**add, Adenosine deaminase, Escherichia coli [P22333]**

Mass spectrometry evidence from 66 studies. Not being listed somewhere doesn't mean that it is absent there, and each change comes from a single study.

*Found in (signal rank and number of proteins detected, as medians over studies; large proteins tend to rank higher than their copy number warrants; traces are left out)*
* cultured cells (Escherichia coli with Piromyces finnis) [#220 of 1600 (1 study)]
* cultured cells (Escherichia coli with Escherichia phage hildybeyeler) [#380 of 2400 (1 study)]
* cultured cells [#500 of 1800 (55 studies, middle half 380 to 630)]
* cultured cells (Escherichia coli with Eggerthella lenta) [#440 of 1300 (1 study)]
* cultured cells (Escherichia coli with Escherichia virus T7) [#660 of 2700 (1 study)]
* adhered cells [#440 of 1000 (1 study)]
* biofilm [#900 of 2100 (2 studies, 820 to 980)]

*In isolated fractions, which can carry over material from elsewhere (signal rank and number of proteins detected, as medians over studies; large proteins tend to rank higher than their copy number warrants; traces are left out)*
* cultured cells, insoluble fraction [#420 of 1600 (2 studies, 220 to 620)]
* cultured cells, soluble fraction [#500 of 2100 (1 study)]
* cultured cells, soluble high molecular weight fraction [#540 of 1800 (1 study)]

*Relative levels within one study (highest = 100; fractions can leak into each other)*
* fractions of cultured cells: membrane vesicles, gradient fraction 8 100, membrane vesicles 96, membrane vesicles, gradient fraction 11 78, membranes 78, down to membrane vesicles, gradient fraction 3 35

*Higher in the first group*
* Escherichia coli K-12 cells; editing-deficient IleRS vs wild-type IleRS, both with clpB deletion and norvaline added: 1.6x (n=4)
* Escherichia coli K12 cells recovered from titanium discs after 24 h; nanopillar surface NW-850-5 vs smooth titanium control surface: 2x (n=3)
* Escherichia coli ATCC 25922 grown to early stationary phase in Mueller-Hinton broth; nitroxoline-resistant mutant M1 vs wild type: 1.6x (n=4)
* Escherichia coli ATCC 25922 grown to early stationary phase in Mueller-Hinton broth; nitroxoline-resistant mutant M7 vs wild type: 2.3x (n=4)
* engineered formatotrophic Escherichia coli K4 strains carrying the mevalonate pathway plasmid; evolved K4Me2 vs K4e parental strain, during mevalonate production: 1.8x (n=4)
* engineered formatotrophic Escherichia coli K4 strains; evolved K4Me2 vs K4e parental strain: 1.8x (n=3)
* Escherichia coli BLR(DE3) cells grown in Luria Bertani broth; stationary phase (22 h) vs exponential phase (3 h): 1.7x (n=5)
* Escherichia coli BW25113 cells grown in Mueller Hinton broth, exponential phase; tolC ybjP double deletion vs wild type, exponential phase: 1.6x (n=3)
* Escherichia coli BW25113 cells grown in Mueller Hinton broth, stationary phase; tolC ybjP double deletion vs wild type, stationary phase: 1.5x (n=3)
* soluble fraction of E. coli delta metC cells grown in minimal medium to stationary phase; Resc4 expression vs natural metC expression: 2.2x (n=3)

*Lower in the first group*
* Escherichia coli K-12 cells growing in LB; 90 min outgrowth vs stationary phase (0 min): 2.6x (n=2)
* Escherichia coli K-12 DH5α cells grown in M9LB medium; exponential phase vs lag phase: 1.3x (n=3)
* Escherichia coli K-12 MG1655 cells grown in Gutnick minimal medium and nitrogen-starved for 24 h; hfq deletion vs wild type: 2.1x (n=3)
* Escherichia coli BW25113 cells grown in M9 minimal medium; glucose plus casamino acids vs glucose only, wild type: 1.9x (n=3)
* Escherichia coli BW25113 cells grown in M9 minimal medium; glucose plus casamino acids vs glucose only, argR deletion: 2x (n=3)
* Escherichia coli cells grown in M9 minimal medium; glucose plus casamino acids vs glucose only, strain LY177: 3.1x (n=3)

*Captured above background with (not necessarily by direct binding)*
* anti-FLAG pull-downs from Escherichia coli K12 lysate with TEV elution; RpoB-SPA pull-down vs untagged K12 mock pull-down: 3.5x (n=3, technical repeats)
* soluble lysate of Escherichia coli on Ni-NTA columns; Resc4 pull-down vs column without bait: quantified only in Resc4 bait (n=2)